## Rattus norvegicus Abcb4 – Phosphatidylcholine translocator ABCB4 [Q08201]

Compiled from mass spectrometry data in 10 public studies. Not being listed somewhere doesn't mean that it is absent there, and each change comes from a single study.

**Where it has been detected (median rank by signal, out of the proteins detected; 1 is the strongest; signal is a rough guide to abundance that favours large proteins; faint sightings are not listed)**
- blood: #460 of 1400 (1 study)
- cardiomyocytes: #2500 of 5500 (1 study)
- liver: #2200 of 3700 (5 studies, 790 to 3200)
- NR8383 cells: #3800 of 6000 (1 study)
- INS-1E cells: #5800 of 10000 (1 study)

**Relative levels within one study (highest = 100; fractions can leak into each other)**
- fractions of INS-1E cells: nucleus 100, membranes 54, whole 39

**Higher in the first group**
- angiotumoroids of primary rat breast tumor cells co-cultured with adipose-derived microvascular fragments in low-attachment culture vs spheroids of rat adipose-derived microvascular fragments grown in low-attachment culture | angiotumoroid (tumor cells plus microvascular fragments) vs microvascular fragment spheroid | quantified only in Angiotumoroid (n=4)

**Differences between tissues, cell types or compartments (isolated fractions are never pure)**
- Rattus norvegicus INS-1E cells | nucleus vs total lysate | 2.4-fold higher (n=3)